GDP-mannose pyrophosphorylase A (GMPPA), Gallus gallus [F1NYN9]

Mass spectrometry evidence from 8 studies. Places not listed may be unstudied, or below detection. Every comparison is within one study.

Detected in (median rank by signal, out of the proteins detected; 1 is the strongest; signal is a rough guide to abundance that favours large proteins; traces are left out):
- embryonic fibroblasts: #790 of 2300 (1 study)
- DT40 cells: #1700 of 5100 (2 studies, 1500 to 2000)
- liver: #1800 of 5300 (1 study)
- bursa of Fabricius (Gallus gallus with Reticuloendotheliosis virus): #2000 of 5600 (1 study)
- brain: #2700 of 6300 (1 study)
- chondrogenic micromass culture: #3400 of 5900 (1 study)
- midbrain: #3500 of 5800 (1 study)

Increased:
- chondrogenic micromass cultures from chicken embryonic limb bud chondroprogenitor cells | day 15 vs day 1 of chondrogenic culture | 3× (n=3)
- chondrogenic micromass cultures from chicken embryonic limb bud chondroprogenitor cells | day 6 vs day 1 of chondrogenic culture | 3.2× (n=3)